Proximity labeling with SCI1-miniTurboID versus free TurboID in Sordaria macrospora mycelium

miniTurboID is a shortened form of the promiscuous biotin ligase TurboID. It was fused to SCI1, a subunit of the STRIPAK kinase and phosphatase complex, and expressed from the native sci1 promoter in a sterile Δsci1 strain of the filamentous fungus Sordaria macrospora, where it restored fertility. Biotinylated proteins were captured from mycelium on Strep-Tactin. Because a strain with free miniTurboID could not be made, the control was wild type expressing full-length free TurboID from the constitutive ccg1 promoter and given biotin for 30 min instead of 4 h.

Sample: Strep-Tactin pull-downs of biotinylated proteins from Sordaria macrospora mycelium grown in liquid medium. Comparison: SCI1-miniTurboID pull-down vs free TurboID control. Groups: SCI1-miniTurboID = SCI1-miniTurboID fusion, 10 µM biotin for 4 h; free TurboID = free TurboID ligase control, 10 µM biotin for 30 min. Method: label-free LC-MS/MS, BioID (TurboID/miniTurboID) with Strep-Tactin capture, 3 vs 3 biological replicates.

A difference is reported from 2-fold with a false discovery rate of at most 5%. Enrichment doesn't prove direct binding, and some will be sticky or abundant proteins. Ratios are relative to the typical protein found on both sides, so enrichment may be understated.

Of 392 proteins compared, 20 were enriched.

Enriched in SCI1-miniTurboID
gene or accession	protein name	fold change	replicates agreeing
SMAC4_02643-t1	ubiquitin-specific protease ubp15	9-fold	3/3
SMAC4_00695-t1	phosphoenolpyruvate carboxykinase-domain-containing protein	3.3-fold	3/3
SMAC4_05582-t1	Mitochondrial outer membrane protein porin	3-fold	3/3
SMAC4_04274-t1	60S ribosomal protein L9	2.8-fold	3/3
SMAC4_13866-t1	hypothetical protein B0T09DRAFT_388031	2.7-fold	3/3
SMAC4_01319-t1	ribosomal protein L14-domain-containing protein	2.4-fold	3/3
SMAC4_06606-t1	spermidine synthase	2.1-fold	3/3
SMAC4_08477-t1	DAHP synthase	2.1-fold	2/2
SMAC4_00367-t1	ATP-dependent RNA helicase eIF4A	2.1-fold	3/3
SMAC4_07106-t1	malate dehydrogenase mitochondrial precursor	2.1-fold	3/3
SMAC4_01321-t1	ATP synthase subunit D	2.1-fold	2/2
SMAC4_07091-t1	60S ribosomal protein L25	2-fold	3/3
SMAC4_07803-t1	60S ribosomal protein L26	2-fold	3/3

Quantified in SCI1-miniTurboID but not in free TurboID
gene or accession	protein	replicates detected
SMAC4_05559-t1	uncharacterized protein SMAC_05559	3/3
SMAC4_08794-t1	WD40 repeat-like protein	3/3
SMAC4_00877-t1	Mob1/phocein family protein	3/3
SMAC4_02580-t1	N1221-domain-containing protein	3/3
SMAC4_02857-t1	high mobility group protein	3/3
SMAC4_05394-t1	40S ribosomal protein S9	3/3
SMAC4_04851-t1	Aldehyde/histidinol dehydrogenase	3/3

Among the proteins seen only with the bait are a WD40-repeat protein, a Mob1/phocein-family protein and an N1221-domain protein, whose domains correspond to the STRIPAK subunits PRO11, SmMOB3 and PRO22. Many of the modest increases are abundant housekeeping proteins, such as ribosomal proteins, porin, malate dehydrogenase and ATP synthase. These likely reflect the longer biotin exposure and the different control ligase rather than specific proximity to SCI1.